**Bos taurus MYOF, Myoferlin**

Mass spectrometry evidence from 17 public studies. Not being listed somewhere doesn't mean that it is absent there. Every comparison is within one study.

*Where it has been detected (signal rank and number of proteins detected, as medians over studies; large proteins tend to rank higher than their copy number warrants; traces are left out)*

MDBK cells [#100 of 3100 (1 study)]
MDBK cells (Bos taurus with Caprine alphaherpesvirus 1) [#110 of 3100 (1 study)]
kidney [#460 of 5200 (1 study)]
granulosa cells [#480 of 4100 (1 study)]
arcuate nucleus [#570 of 4300 (1 study)]
anterior pituitary [#710 of 3800 (1 study)]
testis [#870 of 4400 (1 study)]
myoblasts [#910 of 4800 (1 study)]
blastocyst [#650 of 2200 (2 studies, 310 to 1000)]
cumulus cells [#690 of 2100 (1 study)]
endometrial epithelial cells [#750 of 1700 (1 study)]
rumen epithelium [#1100 of 3000 (1 study)]
corpus luteum [#910 of 1700 (1 study)]

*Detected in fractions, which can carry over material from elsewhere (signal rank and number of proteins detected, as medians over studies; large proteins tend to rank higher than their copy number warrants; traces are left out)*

uterine fluid, extracellular vesicles [#260 of 1600 (2 studies, 100 to 410)]
rod outer segments, membranes [#470 of 2900 (1 study)]

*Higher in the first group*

pools of 4 in vivo-developed embryos from Holstein donor cows; blastocyst vs 8-12 cell stage: quantified only in blastocyst (n=4)
primary bovine myoblast lines derived from skeletal muscle and expanded in culture; conventional differentiation medium vs undifferentiated myoblasts in myoblast medium: 1.9-fold (n=2)

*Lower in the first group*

corpus luteum of German Fleckvieh dairy cows; estrous cycle day 8-12 vs day 5-7: 2.4-fold (n=8)